**Map4k5 – Mitogen-activated protein kinase kinase kinase kinase 5 in Mus musculus**

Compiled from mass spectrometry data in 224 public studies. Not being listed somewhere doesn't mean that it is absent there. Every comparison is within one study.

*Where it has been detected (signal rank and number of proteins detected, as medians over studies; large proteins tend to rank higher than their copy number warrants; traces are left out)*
* tendon — rank 110 of 2300 (1 study)
* B16-F10 cells — rank 1100 of 7400 (1 study)
* LLC cells — rank 920 of 5500 (1 study)
* B16 cells — rank 1100 of 5600 (1 study)
* reticulocytes — rank 700 of 2000 (1 study)
* liver sinusoidal endothelial cells — rank 1500 of 6500 (1 study)
* lung fibroblasts — rank 1700 of 7100 (1 study)
* LM3 cells — rank 1600 of 5800 (1 study)
* podocytes — rank 1900 of 7400 (1 study)
* embryonic cerebral cortex — rank 1800 of 6200 (2 studies, 830 to 2700)
* MH22a cells — rank 1800 of 6300 (1 study)
* tenocytes — rank 1800 of 6200 (1 study)
* cortical astrocytes — rank 1900 of 6500 (1 study)
* oocytes — rank 1400 of 3700 (1 study)
* spinal cord stem cell cultures — rank 1700 of 4900 (1 study)
* late 2-cell embryo — rank 1800 of 5200 (2 studies, 1800 to 1900)
* late 1-cell embryo — rank 1900 of 5200 (2 studies, 1700 to 2100)
* liver endothelial cells — rank 1700 of 4100 (1 study)
* embryo head — rank 2300 of 7400 (1 study)
* ML-1 cells — rank 2300 of 7000 (1 study)
* cortical neurons (Mus musculus with West Nile virus) — rank 1900 of 4800 (1 study)
* MII oocytes — rank 2000 of 5200 (2 studies, 1900 to 2200)
* midbrain — rank 2000 of 5100 (1 study)
* skin fibroblasts — rank 2200 of 5400 (1 study)
* quadriceps muscle — rank 1900 of 4000 (1 study)
* C2C12 cells — rank 2400 of 6100 (2 studies, 1400 to 3400)
* embryonic fibroblasts — rank 2500 of 6500 (18 studies, middle half 1800 to 2700)
* nucleus pulposus — rank 2000 of 4300 (1 study)
* NIH-3T3 cells — rank 2300 of 5300 (6 studies, 1200 to 2900)
* hippocampal neurons — rank 2700 of 7300 (2 studies, 1800 to 3700)
* somites — rank 2800 of 7500 (1 study)
* spinal cord neural stem cells — rank 2400 of 5400 (1 study)
* posterior presomitic mesoderm — rank 2800 of 7400 (1 study)
* small cell lung cancer cells — rank 2500 of 5700 (1 study)
* γδT17 cells — rank 2500 of 6100 (1 study)
* cardiac outflow tract — rank 2600 of 6200 (1 study)
* neural stem cells — rank 2600 of 6000 (2 studies, 2100 to 3100)
* anterior presomitic mesoderm — rank 2900 of 7500 (1 study)
* brainstem — rank 2000 of 3300 (1 study)
* lens — rank 1900 of 3200 (1 study)
* dorsal root ganglion — rank 3300 of 8800 (2 studies, 2400 to 4100)
* iKras PDAC cells — rank 2500 of 5100 (1 study)
* gastruloids — rank 2600 of 5500 (1 study)
* calvarial osteoblasts — rank 2500 of 4800 (1 study)
* brain — rank 2800 of 6100 (15 studies, middle half 2600 to 4200)
* paw skin — rank 3000 of 6900 (2 studies, 2700 to 3300)
* NSC-34 cells — rank 2900 of 6300 (1 study)
* Pfa1 cells — rank 2300 of 4100 (1 study)
* E0771 cells — rank 2800 of 6000 (1 study)
* mIMCD-3 cells — rank 2600 of 5100 (2 studies, 1800 to 3400)
* cortical neurons — rank 2800 of 5800 (6 studies, 1700 to 3600)
* pancreatic cancer organoids — rank 2700 of 5100 (1 study)
* MIN6 cells — rank 3400 of 8300 (1 study)
* thoracic aorta — rank 3400 of 7900 (1 study)
* glomeruli — rank 3800 of 9700 (1 study)
* kidney — rank 3000 of 5800 (5 studies, 2900 to 4400)
* colon epithelial cells — rank 3100 of 6200 (2 studies, 1800 to 4400)
* retina — rank 3100 of 6100 (3 studies, 2200 to 3400)
* neocortex — rank 2900 of 5100 (1 study)
* bEnd.3 cells — rank 2900 of 5300 (2 studies, 2600 to 3200)
* hippocampus — rank 3300 of 6700 (7 studies, 2800 to 4800)
* pericytes — rank 2900 of 5000 (1 study)
* striatum — rank 3400 of 7200 (4 studies, 2000 to 5200)
* head — rank 3100 of 5800 (1 study)
* heart — rank 3100 of 5900 (3 studies, 2800 to 3800)
* pluripotent stem cells — rank 3400 of 7000 (1 study)
* glomerular endothelial cells — rank 2600 of 4000 (1 study)
* kidney medullary cells — rank 2700 of 4200 (1 study)
* embryo — rank 3100 of 5400 (2 studies, 2800 to 3400)
* forebrain excitatory neurons — rank 2900 of 4700 (1 study)
* spermatocytes — rank 3600 of 7000 (1 study)
* CLU177 cells — rank 2800 of 4100 (1 study)
* spleen — rank 3800 of 7800 (4 studies, 2800 to 4900)
* round spermatids — rank 3600 of 7000 (1 study)
* liver — rank 3700 of 7100 (18 studies, middle half 3500 to 4100)
* cancer-associated fibroblasts — rank 3200 of 5500 (1 study)
* BV-2 cells — rank 3700 of 7100 (2 studies, 2500 to 4900)
* Hepa 1-6 cells — rank 3900 of 7800 (1 study)
* lung tumor — rank 3300 of 5500 (1 study)
* glomerulus — rank 3600 of 6200 (2 studies, 3200 to 4000)
* left atrium — rank 3400 of 5500 (1 study)
* ovary — rank 3800 of 6900 (2 studies, 3200 to 4400)
* pancreas — rank 4100 of 7900 (1 study)
* colon — rank 4400 of 8800 (3 studies, 3500 to 5200)
* kidney glomerulus — rank 4400 of 8800 (1 study)
* embryonic stem cells — rank 3600 of 5900 (12 studies, middle half 3200 to 3900)
* neuroblastoma tumor — rank 4200 of 8200 (2 studies, 4000 to 4500)
* lung adenocarcinoma cells — rank 3500 of 5500 (1 study)
* immortalized macrophages — rank 3300 of 4900 (1 study)
* cultured microglia — rank 4000 of 7000 (1 study)
* spermatogonia — rank 4000 of 7300 (1 study)
* primary neurons — rank 4500 of 9200 (1 study)
* thalamus — rank 4500 of 8800 (1 study)
* left ventricle — rank 3300 of 4900 (1 study)
* MEF cells — rank 3400 of 5100 (1 study)
* right ventricle — rank 3400 of 5100 (1 study)
* CD8+ T cells — rank 4200 of 7700 (3 studies, 2700 to 5000)
* CGR8 cells — rank 3800 of 6000 (1 study)
* pancreatic cancer cells — rank 4100 of 7100 (1 study)
* lung — rank 4000 of 6500 (10 studies, middle half 2900 to 4300)
* right atrium — rank 3600 of 5500 (1 study)
* B cells — rank 4300 of 7500 (1 study)
* heart left ventricle — rank 3600 of 5100 (1 study)
* epididymal white adipose tissue — rank 4100 of 6700 (2 studies, 4000 to 4200)
* brown adipose tissue — rank 4000 of 6300 (2 studies, 2600 to 5300)
* brain endothelial cells — rank 4300 of 7200 (1 study)
* skeletal muscle — rank 4100 of 6500 (3 studies, 1900 to 4300)
* diaphragm — rank 4000 of 6100 (1 study)
* forebrain — rank 4400 of 7600 (1 study)
* mast cells — rank 4200 of 6600 (1 study)
* cerebral cortex — rank 4200 of 6700 (4 studies, 3200 to 4500)
* primary myoblasts — rank 4000 of 6000 (1 study)
* cerebellum — rank 4300 of 6900 (3 studies, 4200 to 4800)
* MutuDC cells — rank 4200 of 6400 (1 study)
* IMG microglial cells — rank 4500 of 7300 (1 study)
* muscle stem cells — rank 4400 of 6900 (1 study)
* testis — rank 4900 of 8400 (3 studies, 4500 to 5300)
* bone marrow — rank 4700 of 7600 (2 studies, 4100 to 5300)
* hematopoietic progenitor cells — rank 4500 of 6600 (1 study)
* microglia — rank 4900 of 7400 (1 study)
* pancreatic islets — rank 5400 of 8500 (2 studies, 5200 to 5600)
* blood progenitor cells — rank 5300 of 8300 (1 study)
* visceral adipose tissue — rank 5500 of 8700 (1 study)
* subcutaneous adipose tissue — rank 5500 of 8700 (1 study)
* spinal cord macrophages — rank 5500 of 8400 (1 study)

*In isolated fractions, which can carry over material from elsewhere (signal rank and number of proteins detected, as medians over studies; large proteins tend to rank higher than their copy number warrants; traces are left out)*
* embryonic stem cells, chromatin — rank 850 of 7900 (1 study)
* bone marrow, cytoplasm — rank 1200 of 7300 (1 study)

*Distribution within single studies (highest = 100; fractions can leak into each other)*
* late 1-cell embryo 100, late 2-cell embryo 94, MII oocytes 91, 4-cell embryo 82, down to blastocyst 35
* cultured microglia 100, BV-2 cells 53, microglia 26
* dorsal root ganglion 100, paw skin 81, dorsal spinal cord 48, sciatic nerve 33

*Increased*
* anti-CD40 + IL-4 (40 h) vs naive, in B cells purified from lymph nodes of adult C57BL/6 mice: 2.1x (n=3)
* anti-IgM (40 h) vs naive, in B cells purified from lymph nodes of adult C57BL/6 mice: 3.3x (n=3)
* anti-IgM + anti-CD40 (40 h) vs naive, in B cells purified from lymph nodes of adult C57BL/6 mice: 3.4x (n=3)
* anti-IgM + anti-CD40 + IL-4 (40 h) vs naive, in B cells purified from lymph nodes of adult C57BL/6 mice: 3.3x (n=3)
* anti-IgM + IL-4 (40 h) vs naive, in B cells purified from lymph nodes of adult C57BL/6 mice: 3.5x (n=3)
* Clpp knockout vs control, both with non-targeting siRNA, in immortalized mouse embryonic fibroblasts: quantified only in CLPP KO (n=3)
* epiblast-like cells (48 h differentiation) vs naive embryonic stem cells, both wild type, in epiblast-like cells differentiated for 48 h from mouse J1 embryonic stem cells vs naive mouse J1 embryonic stem cells cultured in 2i/LIF: 1.7x (n=3)
* LPS (24 h) vs untreated, in Kdm5b knockout cells, in immortalized adult-derived mouse microglial (IMG) cells: 1.6x (n=3)
* ethanol vs untreated, in wild-type cells, in mouse kidney medullary (KM) cells: 2.5x (n=3)
* ethanol vs untreated, in Bbs4 knockout cells, in mouse kidney medullary (KM) cells: 2.6x (n=3)
* hepatocyte-specific Atg7 knockout vs control, in cytoplasmic fraction of livers from 3-month-old C57BL/6 mice: 1.5x

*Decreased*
* Zbed6 knockout vs wild type, in C2C12 mouse myoblast cells: 1.6x
* wild-type C. rodentium-attached cells (6 dpi) vs uninfected, in EpCAM+ colonic epithelial cells sorted from distal colon of C57BL/6 mice: 1.8x (n=3)
* CRM12 C. rodentium-attached cells (6 dpi) vs uninfected, in EpCAM+ colonic epithelial cells sorted from distal colon of C57BL/6 mice: 1.9x (n=3)
* CYLD-deficient vs wild-type, day 4 of reprogramming, in mouse embryonic fibroblasts and early iPSC colonies during reprogramming with Yamanaka factors: 1.8x (n=3)
* day 3 vs day 0 of reprogramming, wild-type, in mouse embryonic fibroblasts and early iPSC colonies during reprogramming with Yamanaka factors: 1.6x (n=3)
* cycloheximide (12 h) vs untreated (12 h), in cultured early preimplantation embryos of mice: 2.5x (n=2)
* Lonp1 siRNA knockdown vs non-targeting siRNA, both in Clpp knockout cells, in immortalized mouse embryonic fibroblasts: quantified only in CLPP KO (n=3)
* 48 h vs 0 h, in mouse embryonic stem cell-derived gastruloids: 1.6x (n=3)
* 72 h vs 0 h, in mouse embryonic stem cell-derived gastruloids: 1.6x (n=3)
* 96 h vs 0 h, in mouse embryonic stem cell-derived gastruloids: 1.9x (n=3)
* 120 h vs 0 h, in mouse embryonic stem cell-derived gastruloids: 1.6x (n=3)
* 4 weeks vs 1 week of age, in kidney of C57BL/6J mice: 2.1x (n=10)
* IL-4 and IL-33 vs untreated, in cultured primary mouse mast cells: 1.6x (n=4)
* IgE, IL-4 and IL-33 vs untreated, in cultured primary mouse mast cells: 1.5x (n=4)
* valinomycin vs vehicle, in mouse NIH-3T3 fibroblasts: quantified only in DMSO control (n=3)
* anoxia vs normoxia, both in stiff collagen matrix, in NIH 3T3 mouse fibroblasts embedded in 3D collagen type I matrices: 1.9x (n=3)
* early pachytene vs zygotene spermatocytes, in sorted male germ cells from mouse testis: 1.6x (n=3)
* 4 weeks vs 1 week of age, in spleen of C57BL/6J mice: 1.8x (n=10)

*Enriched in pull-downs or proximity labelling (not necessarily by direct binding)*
* TRIB3-tGFP pull-down vs tGFP alone, in TurboGFP-Trap pull-downs from mouse IBA brown pre-adipocyte cells with doxycycline-inducible tGFP constructs: 2.2x (n=3)
* BIN1 isoform 1-TurboID vs cytosolic TurboID proximity labeling, in streptavidin pull-downs of TurboID-biotinylated proteins from mouse N2a neuroblastoma cells stably expressing TurboID, labelled with 50 µM biotin for 30 min: 2.1x (n=3)

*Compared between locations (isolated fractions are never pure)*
* dorsal spinal cord vs dorsal root ganglia, in Mus musculus: 2x lower (n=6)
* kidney vs brain, in Mus musculus: 1.5x lower (n=2)
* mesangial cells vs endothelial cells, in Mus musculus: 1.8x lower (n=5)
* nucleus vs whole cell input, in mouse neural stem cells: 1.5x lower (n=4)

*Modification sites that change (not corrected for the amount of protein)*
* S335 phosphorylation (Q8BPM2): chronic insulin vs untreated, both insulin-stimulated, in mouse 3T3-L1 adipocytes differentiated in culture: 2.3x lower (n=4)
* S335 phosphorylation (Q8BPM2): JAK2 V617F vs wild-type JAK2, both untreated, in mouse Ba/F3 pro-B cells expressing JAK2: 2x lower (n=4)
* S433 phosphorylation (E9PX30): 32 °C vs 37 °C, both in 350 mOsm/l medium, in quiescent primary lung fibroblasts from mice, grown to confluence in culture: 1.4x higher (n=2)
* S433 phosphorylation (Q8BPM2): compound 258 (30 min) vs vehicle (30 min), in muscle bundles of mice: 2.2x higher (n=5)
* S434 phosphorylation (E9PX30): 32 °C vs 37 °C, both in 350 mOsm/l medium, in quiescent primary lung fibroblasts from mice, grown to confluence in culture: 1.4x higher (n=2)
* T400 phosphorylation (Q8BPM2): TrkC D240A;D242A knock-in vs wild type, in cortex of 4-6 week-old mice: 1.3x higher (n=4)